SM with a 22:1 acyl chain

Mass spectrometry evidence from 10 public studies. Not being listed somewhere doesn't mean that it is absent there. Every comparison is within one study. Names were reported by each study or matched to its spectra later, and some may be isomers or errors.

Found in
- blood plasma (Homo sapiens) — 3 studies
- breast cancer cell lines (Homo sapiens) — 2 studies
- kidney cancer cell lines (Homo sapiens) — 2 studies
- liver cancer cell lines (Homo sapiens) — 2 studies
- prostate cancer cell lines (Homo sapiens) — 2 studies
- stomach cancer cell lines (Homo sapiens) — 2 studies
- thyroid cancer cells (Homo sapiens) — 2 studies
- urinary tract cancer cells (Homo sapiens) — 2 studies
- autonomic ganglia cancer cell lines (Homo sapiens) — 1 study
- biliary tract cancer cell lines (Homo sapiens) — 1 study
- bone cancer cell lines (Homo sapiens) — 1 study
- central nervous system cancer cell lines (Homo sapiens) — 1 study
- endometrium cancer cell lines (Homo sapiens) — 1 study
- haematopoietic and lymphoid cancer cell lines (Homo sapiens) — 1 study
- large intestine cancer cell lines (Homo sapiens) — 1 study
- lung cancer cell lines (Homo sapiens) — 1 study
- esophagus cancer cell lines (Homo sapiens) — 1 study
- ovary cancer cell lines (Homo sapiens) — 1 study
- pancreas cancer cell lines (Homo sapiens) — 1 study
- pleura cancer cell lines (Homo sapiens) — 1 study
- salivary gland cancer cell lines (Homo sapiens) — 1 study
- skin cancer cell lines (Homo sapiens) — 1 study
- soft tissue cancer cell lines (Homo sapiens) — 1 study
- upper aerodigestive tract cancer cell lines (Homo sapiens) — 1 study
- AML cell lines (Homo sapiens) — 1 study
- B-cell ALL cell lines (Homo sapiens) — 1 study
- B-cell lymphoma cell lines (Homo sapiens) — 1 study
- CML cell lines (Homo sapiens) — 1 study
- Ewing sarcoma cell lines (Homo sapiens) — 1 study
- T-cell ALL cell lines (Homo sapiens) — 1 study
- T-cell lymphoma cell lines (Homo sapiens) — 1 study
- bile duct cancer cell lines (Homo sapiens) — 1 study
- chondrosarcoma cell lines (Homo sapiens) — 1 study
- colorectal cancer cell lines (Homo sapiens) — 1 study
- endometrial cancer cell lines (Homo sapiens) — 1 study
- esophageal cancer cell lines (Homo sapiens) — 1 study
- giant cell tumor cells (Homo sapiens) — 1 study
- glioma cells (Homo sapiens) — 1 study
- other leukemia cell lines (Homo sapiens) — 1 study
- NSCLC cell lines (Homo sapiens) — 1 study
- small cell lung cancer cells (Homo sapiens) — 1 study
- Burkitt lymphoma cell lines (Homo sapiens) — 1 study
- diffuse large B-cell lymphoma cell lines (Homo sapiens) — 1 study
- Hodgkin lymphoma cell lines (Homo sapiens) — 1 study
- medulloblastoma cell lines (Homo sapiens) — 1 study
- melanoma cell lines (Homo sapiens) — 1 study
- mesothelioma cell lines (Homo sapiens) — 1 study
- multiple myeloma cells (Homo sapiens) — 1 study
- neuroblastoma cell lines (Homo sapiens) — 1 study
- osteosarcoma cell lines (Homo sapiens) — 1 study
- ovarian cancer cell lines (Homo sapiens) — 1 study
- pancreatic cancer cell lines (Homo sapiens) — 1 study
- soft tissue sarcoma cells (Homo sapiens) — 1 study
- upper aerodigestive cancer cells (Homo sapiens) — 1 study
- feces (Homo sapiens) — 1 study
- thyroid (Homo sapiens) — 1 study
- umbilical cord blood plasma (Homo sapiens) — 1 study
- blood plasma (Rattus norvegicus) — 1 study
- gastrocnemius muscle (Rattus norvegicus) — 1 study
- liver (Rattus norvegicus) — 1 study
- white adipose tissue (Rattus norvegicus) — 1 study

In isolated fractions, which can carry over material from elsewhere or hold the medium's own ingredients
- HT-29 cells, culture medium (Homo sapiens) — 1 study
- Caco-2 cells, culture medium (Homo sapiens) — 1 study